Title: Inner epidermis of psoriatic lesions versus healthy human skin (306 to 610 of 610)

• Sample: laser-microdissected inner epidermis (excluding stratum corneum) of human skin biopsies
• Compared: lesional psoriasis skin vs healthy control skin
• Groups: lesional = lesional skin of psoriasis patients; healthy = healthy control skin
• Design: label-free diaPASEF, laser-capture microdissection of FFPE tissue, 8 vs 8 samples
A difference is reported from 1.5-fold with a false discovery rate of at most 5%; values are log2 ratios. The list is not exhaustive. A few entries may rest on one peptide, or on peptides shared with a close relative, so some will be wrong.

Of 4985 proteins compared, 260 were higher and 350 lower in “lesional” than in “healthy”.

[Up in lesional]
gene	accession	name	log2 fold change	q
CDK8	P49336	Cyclin-dependent kinase 8	+0.8	0.03
MINPP1	Q9UNW1	Multiple inositol polyphosphate phosphatase 1	+0.8	0.01
G6PD	P11413	Glucose-6-phosphate 1-dehydrogenase	+0.8	3e-06
PDIA6	Q15084	Protein disulfide-isomerase A6	+0.8	5e-05
CYP51A1	Q16850	Lanosterol 14-alpha demethylase	+0.8	0.0002
DDX50	Q9BQ39	ATP-dependent RNA helicase DDX50	+0.8	0.03
SPINT2	O43291	Kunitz-type protease inhibitor 2	+0.8	0.01
PPIB	P23284	Peptidyl-prolyl cis-trans isomerase B	+0.8	4e-07
TAP2	Q03519	Antigen peptide transporter 2	+0.8	0.009
CALR	P27797	Calreticulin	+0.8	0.0006
NT5C3A	Q9H0P0	Cytosolic 5'-nucleotidase 3A	+0.8	0.003
HSPA8	P11142	Heat shock cognate 71 kDa protein	+0.8	2e-07
EPHA2	P29317	Ephrin type-A receptor 2	+0.8	0.04
TAPBP	O15533	Tapasin	+0.8	0.02
PABPC4	Q13310	Polyadenylate-binding protein 4	+0.8	4e-05
HMOX2	P30519	Heme oxygenase 2	+0.8	8e-06
PABPC1	P11940	Polyadenylate-binding protein 1	+0.8	9e-07
JUNB	P17275	Transcription factor JunB	+0.8	0.003
COLGALT1	Q8NBJ5	Procollagen galactosyltransferase 1	+0.8	0.001
ATP2A2	P16615	Sarcoplasmic/endoplasmic reticulum calcium ATPase 2	+0.8	3e-05
MCM7	P33993	DNA replication licensing factor MCM7	+0.8	0.0004
ARPC1B	O15143	Actin-related protein 2/3 complex subunit 1B	+0.8	0.003
HP	P00738	Haptoglobin	+0.8	0.02
HPX	P02790	Hemopexin	+0.8	0.02
COTL1	Q14019	Coactosin-like protein	+0.7	0.01
PSME2	Q9UL46	Proteasome activator complex subunit 2	+0.7	0.0004
CLPTM1	O96005	Putative lipid scramblase CLPTM1	+0.7	0.0004
SH3BGRL3	Q9H299	SH3 domain-binding glutamic acid-rich-like protein 3	+0.7	0.001
PNO1	Q9NRX1	RNA-binding protein PNO1	+0.7	0.01
LARP1	Q6PKG0	La-related protein 1	+0.7	2e-05
IMP3	Q9NV31	U3 small nucleolar ribonucleoprotein protein IMP3	+0.7	0.001
TOP1	P11387	DNA topoisomerase 1	+0.7	0.001
RBX1	P62877	E3 ubiquitin-protein ligase RBX1	+0.7	0.0004
IPO4	Q8TEX9	Importin-4	+0.7	1e-05
TXNDC5	Q8NBS9	Thioredoxin domain-containing protein 5	+0.7	0.002
ACAA1	P09110	3-ketoacyl-CoA thiolase, peroxisomal	+0.7	9e-05
ZYX	Q15942	Zyxin	+0.7	9e-05
CHLSN	Q9BRJ6	Protein cholesin	+0.7	0.006
SHMT2	P34897	Serine hydroxymethyltransferase, mitochondrial	+0.7	2e-05
DOHH	Q9BU89	Deoxyhypusine hydroxylase	+0.7	0.002
CAPRIN1	Q14444	Caprin-1	+0.7	8e-06
MARCKS	P29966	Myristoylated alanine-rich C-kinase substrate	+0.7	4e-05
RAB27A	P51159	Ras-related protein Rab-27A	+0.7	6e-05
CLIC4	Q9Y696	Chloride intracellular channel protein 4	+0.7	0.002
RCC1	P18754	Regulator of chromosome condensation	+0.7	0.0003
GLRX3	O76003	Glutaredoxin-3	+0.7	0.0002
RANGAP1	P46060	Ran GTPase-activating protein 1	+0.7	8e-05
CSDE1	O75534	Cold shock domain-containing protein E1	+0.7	3e-06
GNL2	Q13823	Nucleolar GTP-binding protein 2	+0.7	0.05
CLTA	P09496	Clathrin light chain A	+0.7	0.01
PRMT1	Q99873	Protein arginine N-methyltransferase 1	+0.7	0.0003
CACYBP	Q9HB71	Calcyclin-binding protein	+0.7	0.001
TRIP12	Q14669	E3 ubiquitin-protein ligase TRIP12	+0.7	0.0005
POR	P16435	NADPH--cytochrome P450 reductase	+0.7	8e-06
HSPA9	P38646	Stress-70 protein, mitochondrial	+0.7	2e-05
EIF4A1	P60842	Eukaryotic initiation factor 4A-I	+0.7	8e-07
UTP18	Q9Y5J1	U3 small nucleolar RNA-associated protein 18 homolog	+0.7	0.001
CISD2	Q8N5K1	CDGSH iron-sulfur domain-containing protein 2	+0.7	0.04
EHD4	Q9H223	EH domain-containing protein 4	+0.7	0.003
RPL19	P84098	Large ribosomal subunit protein eL19	+0.6	0.002
AIP	O00170	AH receptor-interacting protein	+0.6	0.02
GRSF1	Q12849	G-rich sequence factor 1	+0.6	0.05
DUOX1	Q9NRD9	Dual oxidase 1	+0.6	0.03
FAU	P62861	Ubiquitin-like FUBI-ribosomal protein eS30 fusion protein	+0.6	0.008
JPT1	Q9UK76	Jupiter microtubule associated homolog 1	+0.6	0.001
SELENOF	O60613	Selenoprotein F	+0.6	0.02
PLA2G4E	Q3MJ16	Cytosolic phospholipase A2 epsilon	+0.6	0.02
TJP2	Q9UDY2	Tight junction protein 2	+0.6	0.01
FASN	P49327	Fatty acid synthase	+0.6	0.0003
NAP1L1	P55209	Nucleosome assembly protein 1-like 1	+0.6	6e-05
ERO1A	Q96HE7	ERO1-like protein alpha	+0.6	0.01
ERP44	Q9BS26	Endoplasmic reticulum resident protein 44	+0.6	0.0005
REL	Q04864	Proto-oncogene c-Rel	+0.6	0.0003
MRPL4	Q9BYD3	Large ribosomal subunit protein uL4m	+0.6	0.008
NACA	E9PAV3	Nascent polypeptide-associated complex subunit alpha, muscle-specific form	+0.6	6e-05
IPO7	O95373	Importin-7	+0.6	8e-06
EIF6	P56537	Eukaryotic translation initiation factor 6	+0.6	0.0007
RPS19	P39019	Small ribosomal subunit protein eS19	+0.6	0.001
UGDH	O60701	UDP-glucose 6-dehydrogenase	+0.6	0.002
MGAT1	P26572	Alpha-1,3-mannosyl-glycoprotein 2-beta-N-acetylglucosaminyltransferase	+0.6	0.02
MRPL44	Q9H9J2	Large ribosomal subunit protein mL44	+0.6	0.01
ARF4	P18085	ADP-ribosylation factor 4	+0.6	0.0007
BTF3	P20290	Transcription factor BTF3	+0.6	0.008
EDF1	O60869	Endothelial differentiation-related factor 1	+0.6	0.0007
GRPEL1	Q9HAV7	GrpE protein homolog 1, mitochondrial	+0.6	0.04
GOT1	P17174	Aspartate aminotransferase, cytoplasmic	+0.6	6e-05
BZW1	Q7L1Q6	eIF5-mimic protein 2	+0.6	0.0002
ERH	P84090	Enhancer of rudimentary homolog	+0.6	0.0003
NOLC1	Q14978	Nucleolar and coiled-body phosphoprotein 1	+0.6	0.001
EEF1D	P29692	Elongation factor 1-delta	+0.6	7e-05
CDC42EP1	Q00587	Cdc42 effector protein 1	+0.6	0.01
EIF1	P41567	Eukaryotic translation initiation factor 1	+0.6	0.001
NOP2	P46087	28S rRNA (cytosine(4447)-C(5))-methyltransferase	+0.6	9e-05
APOA2	P02652	Apolipoprotein A-II	+0.6	0.03
AAK1	Q2M2I8	AP2-associated protein kinase 1	+0.6	0.009
SNRPD3	P62318	Small nuclear ribonucleoprotein Sm D3	+0.6	0.002
FLNA	P21333	Filamin-A	+0.6	6e-05
SLC27A4	Q6P1M0	Long-chain fatty acid transport protein 4	+0.6	0.002
FDFT1	P37268	Squalene synthase	+0.6	0.02
LAP3	P28838	Cytosol aminopeptidase	+0.6	0.03
DNAJA1	P31689	DnaJ homolog subfamily A member 1	+0.6	0.0007
GLIPR2	Q9H4G4	Golgi-associated plant pathogenesis-related protein 1	+0.6	0.05
TRIR	Q9BQ61	Telomerase RNA component interacting RNase	+0.6	0.01
RIGI	O95786	Antiviral innate immune response receptor RIG-I	+0.6	0.05
DNMT1	P26358	DNA (cytosine-5)-methyltransferase 1	+0.6	0.04
EIF4EBP1	Q13541	Eukaryotic translation initiation factor 4E-binding protein 1	+0.6	0.04
PDLIM1	O00151	PDZ and LIM domain protein 1	+0.6	0.001
CHORDC1	Q9UHD1	Cysteine and histidine-rich domain-containing protein 1	+0.6	0.02

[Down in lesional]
symbol	accession	protein	log2 fold change	q
TACSTD2	P09758	Tumor-associated calcium signal transducer 2	-0.9	0.0002
MECP2	P51608	Methyl-CpG-binding protein 2	-0.9	7e-05
ITPRID2	P28290	Protein ITPRID2	-0.9	2e-06
TMEM43	Q9BTV4	Transmembrane protein 43	-0.9	9e-05
TXN	P10599	Thioredoxin	-0.9	0.001
NEBL	O76041	Nebulette	-0.9	0.003
SERPINB5	P36952	Serpin B5	-0.9	0.0002
TP53BP2	Q13625	Apoptosis-stimulating of p53 protein 2	-0.9	0.007
TRIM24	O15164	Transcription intermediary factor 1-alpha	-0.9	0.05
COQ8A	Q8NI60	Atypical kinase COQ8A, mitochondrial	-0.9	0.0007
HDHD3	Q9BSH5	Haloacid dehalogenase-like hydrolase domain-containing protein 3	-0.9	0.0002
SPNS1	Q9H2V7	Protein spinster homolog 1	-0.9	0.003
DST	Q03001	Dystonin	-0.9	0.01
ARMCX3	Q9UH62	Armadillo repeat-containing X-linked protein 3	-0.9	0.03
TAB1	Q15750	TGF-beta-activated kinase 1 and MAP3K7-binding protein 1	-0.9	0.01
CTSZ	Q9UBR2	Cathepsin Z	-0.9	0.01
EXPH5	Q8NEV8	Exophilin-5	-0.9	0.0002
EPS8L1	Q8TE68	Epidermal growth factor receptor kinase substrate 8-like protein 1	-0.9	0.001
NIPSNAP3A	Q9UFN0	Protein NipSnap homolog 3A	-0.9	0.0003
ESPN	B1AK53	Espin	-0.9	0.03
TPP1	O14773	Tripeptidyl-peptidase 1	-0.8	0.007
CD81	P60033	CD81 antigen	-0.8	0.04
DDB2	Q92466	DNA damage-binding protein 2	-0.8	0.002
FCSK	Q8N0W3	L-fucose kinase	-0.8	0.0006
DSP	P15924	Desmoplakin	-0.8	8e-06
SEPTIN5	Q99719	Septin-5	-0.8	0.0001
USP46	P62068	Ubiquitin carboxyl-terminal hydrolase 46	-0.8	0.01
DDX3Y	O15523	ATP-dependent RNA helicase DDX3Y	-0.8	0.04
RAB34	Q9BZG1	Ras-related protein Rab-34	-0.8	0.02
HSPA1A	P0DMV8	Heat shock 70 kDa protein 1A	-0.8	0.0006
GLB1	P16278	Beta-galactosidase	-0.8	0.003
APOE	P02649	Apolipoprotein E	-0.8	0.003
GAMT	Q14353	Guanidinoacetate N-methyltransferase	-0.8	0.001
CHUK	O15111	Inhibitor of nuclear factor kappa-B kinase subunit alpha	-0.8	0.03
C11orf54	Q9H0W9	Ester hydrolase C11orf54	-0.8	0.002
MATN2	O00339	Matrilin-2	-0.8	0.006
EPPK1	P58107	Epiplakin	-0.8	0.01
IMPACT	Q9P2X3	Protein IMPACT	-0.8	0.03
PDLIM4	P50479	PDZ and LIM domain protein 4	-0.8	0.003
SLC25A4	P12235	ADP/ATP translocase 1	-0.8	0.007
APOOL	Q6UXV4	MICOS complex subunit MIC27	-0.8	3e-05
PLEKHA1	Q9HB21	Pleckstrin homology domain-containing family A member 1	-0.8	0.0006
H2BC20P	Q6DN03	Putative histone H2B type 2-C	-0.8	0.009
WBP2	Q969T9	WW domain-binding protein 2	-0.8	0.0001
GDI1	P31150	Rab GDP dissociation inhibitor alpha	-0.8	8e-05
MAP9	Q49MG5	Microtubule-associated protein 9	-0.8	0.03
HDDC2	Q7Z4H3	5'-deoxynucleotidase HDDC2	-0.8	0.009
PRDX2	P32119	Peroxiredoxin-2	-0.8	0.0004
ECHDC3	Q96DC8	Enoyl-CoA hydratase domain-containing protein 3, mitochondrial	-0.8	0.003
SDC4	P31431	Syndecan-4	-0.8	0.004
PLGRKT	Q9HBL7	Plasminogen receptor (KT)	-0.8	0.007
PEBP1	P30086	Phosphatidylethanolamine-binding protein 1	-0.8	3e-05
DDAH2	O95865	Putative hydrolase DDAH2	-0.8	0.03
PTPRZ1	P23471	Receptor-type tyrosine-protein phosphatase zeta	-0.8	0.002
GSTT1	P30711	Glutathione S-transferase theta-1	-0.8	0.02
EVPL	Q92817	Envoplakin	-0.8	1e-05
DPP7	Q9UHL4	Dipeptidyl peptidase 2	-0.8	0.002
SIPA1L1	O43166	Signal-induced proliferation-associated 1-like protein 1	-0.8	0.02
JMJD7	P0C870	Bifunctional peptidase and (3S)-lysyl hydroxylase JMJD7	-0.8	0.001
HDHD2	Q9H0R4	Haloacid dehalogenase-like hydrolase domain-containing protein 2	-0.8	0.006
GLO1	Q04760	Lactoylglutathione lyase	-0.8	8e-05
SDR16C5	Q8N3Y7	Epidermal retinol dehydrogenase 2	-0.8	0.03
ALDH6A1	Q02252	Methylmalonate-semialdehyde/malonate-semialdehyde dehydrogenase [acylating], mitochondrial	-0.8	4e-05
KIFC3	Q9BVG8	Kinesin-like protein KIFC3	-0.8	0.03
CAMK2D	Q13557	Calcium/calmodulin-dependent protein kinase type II subunit delta	-0.8	0.0004
CAMK1D	Q8IU85	Calcium/calmodulin-dependent protein kinase type 1D	-0.8	0.0004
TMEM245	Q9H330	Transmembrane protein 245	-0.8	0.01
MIEN1	Q9BRT3	Migration and invasion enhancer 1	-0.8	0.02
RNASEH2B	Q5TBB1	Ribonuclease H2 subunit B	-0.8	0.02
CBR4	Q8N4T8	3-oxoacyl-[acyl-carrier-protein] reductase	-0.8	0.0001
SCRN2	Q96FV2	Secernin-2	-0.8	0.001
HAGH	Q16775	Hydroxyacylglutathione hydrolase, mitochondrial	-0.8	0.0003
IRAK4	Q9NWZ3	Interleukin-1 receptor-associated kinase 4	-0.8	0.008
GPD1L	Q8N335	Glycerol-3-phosphate dehydrogenase 1-like protein	-0.8	0.002
ACSF2	Q96CM8	Medium-chain acyl-CoA ligase ACSF2, mitochondrial	-0.8	0.003
WFS1	O76024	Wolframin	-0.8	0.03
SGSH	P51688	N-sulphoglucosamine sulphohydrolase	-0.8	0.0005
GLE1	Q53GS7	mRNA export factor GLE1	-0.7	0.04
TOM1L2	Q6ZVM7	TOM1-like protein 2	-0.7	0.0002
HEXB	P07686	Beta-hexosaminidase subunit beta	-0.7	0.005
SUN1	O94901	SUN domain-containing protein 1	-0.7	5e-06
MBLAC2	Q68D91	Acyl-coenzyme A thioesterase MBLAC2	-0.7	0.003
DENND4C	Q5VZ89	DENN domain-containing protein 4C	-0.7	0.001
DSG2	Q14126	Desmoglein-2	-0.7	0.0006
RAB2B	Q8WUD1	Ras-related protein Rab-2B	-0.7	0.01
CELSR1	Q9NYQ6	Cadherin EGF LAG seven-pass G-type receptor 1	-0.7	0.01
FGD4	Q96M96	FYVE, RhoGEF and PH domain-containing protein 4	-0.7	0.02
MAL2	Q969L2	Protein MAL2	-0.7	0.002
PNKD	Q8N490	Probable thioesterase PNKD	-0.7	0.04
ACBD5	Q5T8D3	Acyl-CoA-binding domain-containing protein 5	-0.7	0.003
PLD3	Q8IV08	5'-3' exonuclease PLD3	-0.7	0.02
PLBD2	Q8NHP8	Putative phospholipase B-like 2	-0.7	0.0004
MAOA	P21397	Amine oxidase [flavin-containing] A	-0.7	0.03
DNAJB2	P25686	DnaJ homolog subfamily B member 2	-0.7	8e-05
MLF2	Q15773	Myeloid leukemia factor 2	-0.7	3e-05
EXOC5	O00471	Exocyst complex component 5	-0.7	0.0009
ANXA4	P09525	Annexin A4	-0.7	5e-05
PTPRS	Q13332	Receptor-type tyrosine-protein phosphatase S	-0.7	0.02
PPL	O60437	Periplakin	-0.7	8e-05
PTGS1	P23219	Prostaglandin G/H synthase 1	-0.7	0.002
RAD23A	P54725	UV excision repair protein RAD23 homolog A	-0.7	0.01
PSMD10	O75832	26S proteasome non-ATPase regulatory subunit 10	-0.7	0.0001
QDPR	P09417	Dihydropteridine reductase	-0.7	0.0002
KRT23	Q9C075	Keratin, type I cytoskeletal 23	-0.7	0.02
GAA	P10253	Lysosomal alpha-glucosidase	-0.7	0.001
CDS2	O95674	Phosphatidate cytidylyltransferase 2	-0.7	0.03
SPEN	Q96T58	Msx2-interacting protein	-0.7	0.05
TCEAL3	Q969E4	Transcription elongation factor A protein-like 3	-0.7	0.02
AGA	P20933	N(4)-(beta-N-acetylglucosaminyl)-L-asparaginase	-0.7	0.002
CYB5R3	P00387	NADH-cytochrome b5 reductase 3	-0.7	0.001
NDUFS6	O75380	NADH dehydrogenase [ubiquinone] iron-sulfur protein 6, mitochondrial	-0.7	0.003
CD2AP	Q9Y5K6	CD2-associated protein	-0.7	0.0002
THYN1	Q9P016	Thymocyte nuclear protein 1	-0.7	0.009
MPST	P25325	3-mercaptopyruvate sulfurtransferase	-0.7	0.002
OXR1	Q8N573	Oxidation resistance protein 1	-0.7	7e-05
NIT1	Q86X76	Deaminated glutathione amidase	-0.7	0.0002
RRM2B	Q7LG56	Ribonucleoside-diphosphate reductase subunit M2 B	-0.7	0.006
ANXA2P2	A6NMY6	Putative annexin A2-like protein	-0.7	0.05
ANXA9	O76027	Annexin A9	-0.7	0.04
AHNAK	Q09666	Neuroblast differentiation-associated protein AHNAK	-0.7	0.0004
DCAKD	Q8WVC6	Dephospho-CoA kinase domain-containing protein	-0.7	0.008
LHPP	Q9H008	Phospholysine phosphohistidine inorganic pyrophosphate phosphatase	-0.7	0.04
SH3PXD2A	Q5TCZ1	SH3 and PX domain-containing protein 2A	-0.7	0.03
PROM2	Q8N271	Prominin-2	-0.7	0.0003
CDIPT	O14735	CDP-diacylglycerol--inositol 3-phosphatidyltransferase	-0.7	0.002
CAPG	P40121	Macrophage-capping protein	-0.7	0.0006
STXBP5	Q5T5C0	Syntaxin-binding protein 5	-0.7	0.0007
ARHGEF7	Q14155	Rho guanine nucleotide exchange factor 7	-0.7	0.0005
IAH1	Q2TAA2	Isoamyl acetate-hydrolyzing esterase 1 homolog	-0.7	0.02
MIDEAS	Q6PJG2	Mitotic deacetylase-associated SANT domain protein	-0.7	0.003
GRHPR	Q9UBQ7	Glyoxylate reductase/hydroxypyruvate reductase	-0.7	1e-05
CD9	P21926	CD9 antigen	-0.7	0.03
RXRA	P19793	Retinoic acid receptor RXR-alpha	-0.7	0.002
H1-4	P10412	Histone H1.4	-0.7	0.001
ZC2HC1A	Q96GY0	Zinc finger C2HC domain-containing protein 1A	-0.7	0.006
PTPMT1	Q8WUK0	Phosphatidylglycerophosphatase and protein-tyrosine phosphatase 1	-0.7	0.05
GSR	P00390	Glutathione reductase, mitochondrial	-0.7	0.0006
DYNC1LI1	Q9Y6G9	Cytoplasmic dynein 1 light intermediate chain 1	-0.7	0.0004
PCIF1	Q9H4Z3	mRNA (2'-O-methyladenosine-N(6)-)-methyltransferase	-0.7	0.04
DAP	P51397	Death-associated protein 1	-0.7	0.01
AK3	Q9UIJ7	GTP:AMP phosphotransferase AK3, mitochondrial	-0.7	0.0006
VPS37C	A5D8V6	Vacuolar protein sorting-associated protein 37C	-0.7	0.0009
ECI1	P42126	Enoyl-CoA delta isomerase 1, mitochondrial	-0.7	0.006
SH3KBP1	Q96B97	SH3 domain-containing kinase-binding protein 1	-0.7	0.04
NIPSNAP2	O75323	Protein NipSnap homolog 2	-0.7	0.0006
DDX19B	Q9UMR2	ATP-dependent RNA helicase DDX19B	-0.6	0.03
RBBP5	Q15291	Retinoblastoma-binding protein 5	-0.6	0.05
BCAT2	O15382	Branched-chain-amino-acid aminotransferase, mitochondrial	-0.6	0.0008
PARD3	Q8TEW0	Partitioning defective 3 homolog	-0.6	0.0003
PARS2	Q7L3T8	Probable proline--tRNA ligase, mitochondrial	-0.6	0.02
CAST	P20810	Calpastatin	-0.6	0.0002
GUK1	Q16774	Guanylate kinase	-0.6	0.001
CHMP5	Q9NZZ3	Charged multivesicular body protein 5	-0.6	0.01
NIF3L1	Q9GZT8	NIF3-like protein 1	-0.6	0.001
TBC1D17	Q9HA65	TBC1 domain family member 17	-0.6	0.0006
DBT	P11182	Lipoamide acyltransferase component of branched-chain alpha-keto acid dehydrogenase complex, mitochondrial	-0.6	0.001
TTC19	Q6DKK2	Tetratricopeptide repeat protein 19, mitochondrial	-0.6	0.01
HSDL2	Q6YN16	Hydroxysteroid dehydrogenase-like protein 2	-0.6	0.0003
PALMD	Q9NP74	Palmdelphin	-0.6	0.0002
FRMD4A	Q9P2Q2	FERM domain-containing protein 4A	-0.6	0.05
TPRN	Q4KMQ1	Taperin	-0.6	0.05
MSH3	P20585	DNA mismatch repair protein Msh3	-0.6	0.05
KRT12	Q99456	Keratin, type I cytoskeletal 12	-0.6	0.003
GNAI1	P63096	Guanine nucleotide-binding protein G(i) subunit alpha-1	-0.6	0.0005
ARPC1A	Q92747	Actin-related protein 2/3 complex subunit 1A	-0.6	0.001
CTPS2	Q9NRF8	CTP synthase 2	-0.6	0.05
MTPAP	Q9NVV4	Poly(A) RNA polymerase, mitochondrial	-0.6	0.02
MOB2	Q70IA6	MOB kinase activator 2	-0.6	0.005
UTRN	P46939	Utrophin	-0.6	0.0002
HP1BP3	Q5SSJ5	Heterochromatin protein 1-binding protein 3	-0.6	1e-05
NAGLU	P54802	Alpha-N-acetylglucosaminidase	-0.6	0.03
GSN	P06396	Gelsolin	-0.6	0.0004
BCKDHB	P21953	2-oxoisovalerate dehydrogenase subunit beta, mitochondrial	-0.6	0.04
TXNL4A	P83876	Thioredoxin-like protein 4A	-0.6	0.01
JUP	P14923	Junction plakoglobin	-0.6	0.0002
EXOC6B	Q9Y2D4	Exocyst complex component 6B	-0.6	0.0003
ASMTL	O95671	Probable bifunctional dTTP/UTP pyrophosphatase/methyltransferase protein	-0.6	0.0004
NPEPL1	Q8NDH3	Probable aminopeptidase NPEPL1	-0.6	0.01
TKFC	Q3LXA3	Triokinase/FMN cyclase	-0.6	1e-05
GMPR	P36959	GMP reductase 1	-0.6	0.03
SORBS3	O60504	Vinexin	-0.6	0.002
FBXO3	Q9UK99	F-box only protein 3	-0.6	0.003
NQO2	P16083	Ribosyldihydronicotinamide dehydrogenase [quinone]	-0.6	0.04
RDH14	Q9HBH5	Retinol dehydrogenase 14	-0.6	0.004
NUMA1	Q14980	Nuclear mitotic apparatus protein 1	-0.6	2e-05
HMGCL	P35914	Hydroxymethylglutaryl-CoA lyase, mitochondrial	-0.6	0.04
ADK	P55263	Adenosine kinase	-0.6	0.0003
SEPHS2	Q99611	Selenide, water dikinase 2	-0.6	0.009
KDSR	Q06136	3-ketodihydrosphingosine reductase	-0.6	0.02
DGKA	P23743	Diacylglycerol kinase alpha	-0.6	1e-05
WDR47	O94967	WD repeat-containing protein 47	-0.6	0.002
ACAD10	Q6JQN1	Acyl-CoA dehydrogenase family member 10	-0.6	0.02
AK4	P27144	Adenylate kinase 4, mitochondrial	-0.6	0.007
TMEM168	Q9H0V1	Transmembrane protein 168	-0.6	0.02
ROCK1	Q13464	Rho-associated protein kinase 1	-0.6	0.005
PTPN13	Q12923	Tyrosine-protein phosphatase non-receptor type 13	-0.6	7e-05
TARS2	Q9BW92	Threonine--tRNA ligase, mitochondrial	-0.6	0.03